## TAL1 – T-cell acute lymphocytic leukemia protein 1, Homo sapiens [P17542]

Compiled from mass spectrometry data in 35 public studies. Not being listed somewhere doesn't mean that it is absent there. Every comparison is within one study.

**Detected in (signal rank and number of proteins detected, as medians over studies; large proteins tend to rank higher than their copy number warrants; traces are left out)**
HEL cells  #2000 of 5500 (1 study)
hematopoietic stem cells  #2000 of 3500 (1 study)
mobilized peripheral blood CD34+ cells  #3300 of 8300 (1 study)
K562 cells  #3300 of 7400 (12 studies, middle half 2200 to 4800)
SET-2 cells  #3100 of 5900 (1 study)
imBMEP-A cells  #2400 of 3500 (1 study)
UT-7 cells  #3100 of 5900 (1 study)
Jurkat cells  #3500 of 7500 (7 studies, 2200 to 4500)
HEL92.1.7 cells  #3300 of 5800 (1 study)
MEG-01 cells  #3800 of 7300 (2 studies, 2800 to 4800)
T-ALL cells  #4000 of 7500 (1 study)
CD34+ hematopoietic stem/progenitor cells  #4100 of 7000 (1 study)
H460 cells  #4400 of 6500 (1 study)
HUVEC  #5000 of 8500 (1 study)
endothelial colony forming cells  #5200 of 8300 (1 study)
brain endothelial cells  #5500 of 8500 (1 study)
kidney endothelial cells  #5800 of 8500 (1 study)

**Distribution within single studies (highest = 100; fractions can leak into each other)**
SET-2 cells 100, UT-7 cells 93, HEL92.1.7 cells 78, PL-21 cells 61, down to KG-1 cells 25
Jurkat cells 100, A3 cells 83, COG-LL-332h cells 63, COG-LL-317 cells 61, down to COG-LL-394h cells 5
Jurkat cells 100, K562 cells 52
MOLM-16 cells 100, K562 cells 41

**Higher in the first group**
day 11 vs day 7 of culture — human hematopoietic stem cells cultured ex vivo — 3-fold (n=4)

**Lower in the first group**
orthochromatic stage vs polychromatophilic stage — FACS-sorted erythroid cells from in vitro differentiation of human CD34+ hematopoietic stem and progenitor cells — 1.6-fold (n=4)
day 7 vs day 0 of differentiation — human imBMEP-A immortalized bone marrow erythroid progenitor cells — 4.3-fold (n=8)

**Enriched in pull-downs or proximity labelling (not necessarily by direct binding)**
PU.1-BirA vs NLS-BirA — BirA fusion streptavidin pull-downs from human CTV-1 cells — 16-fold (n=3)
PU.1 ΔQ-BirA vs NLS-BirA — BirA fusion streptavidin pull-downs from human CTV-1 cells — 11-fold (n=3)
MYB ChIP vs IgG ChIP, both DMSO-treated — ChIP pull-downs of crosslinked chromatin from human Jurkat cells — 79-fold (n=4)
GFP-LSD1 pull-down vs control pull-down — anti-GFP pull-downs from nuclear extracts of human K562 cells — 4.5-fold (n=3)

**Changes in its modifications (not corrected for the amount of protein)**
S122 phosphorylation (P17542): SCF (8 min) vs untreated — human skin-derived mast cells cultured from skin — 1.8-fold higher (n=3)
S122 phosphorylation (P17542): SCF (30 min) vs untreated — human skin-derived mast cells cultured from skin — 2.3-fold higher (n=3)
S122 phosphorylation (P17542): SCF (8 min) vs untreated — human skin-derived mast cells cultured from foreskin tissue — 1.8-fold higher (n=3)
S122 phosphorylation (P17542): SCF (30 min) vs untreated — human skin-derived mast cells cultured from foreskin tissue — 2.3-fold higher (n=3)